## Central carbon metabolites and cofactors in isobutanol-tolerant Escherichia coli strain 38-20-4 grown without isobutanol

Strain 38-20-4 is an isobutanol-tolerant Escherichia coli derived by multiplex genome engineering. It carries a point mutation in gltA, which encodes citrate synthase, the first enzyme of the TCA cycle. It also has insertions or deletions in glnE (glutamine synthetase adenylyltransferase), gltD (a glutamate synthase subunit) and tnaA (tryptophanase). Here it was grown in NG50 minimal medium without isobutanol, and a targeted set of central carbon metabolites, adenine nucleotides and redox cofactors was measured and expressed as a share of the measured panel.

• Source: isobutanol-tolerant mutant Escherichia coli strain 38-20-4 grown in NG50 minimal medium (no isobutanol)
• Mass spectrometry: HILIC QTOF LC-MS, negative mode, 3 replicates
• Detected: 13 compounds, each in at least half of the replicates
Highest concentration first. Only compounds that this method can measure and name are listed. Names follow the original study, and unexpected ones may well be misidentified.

Fructose 1,6-bisphosphate; ATP; AMP; Citric acid or Isocitric acid; Hexose phosphate; Malic acid; NAD+; ADP; Acetyl-CoA; NADP+; 2-Phosphoglyceric acid or 3-Phosphoglyceric acid; 6-Phosphogluconic acid; FAD.

Fructose 1,6-bisphosphate makes up the largest share, well ahead of ATP, AMP and citrate/isocitrate. FAD has the smallest share.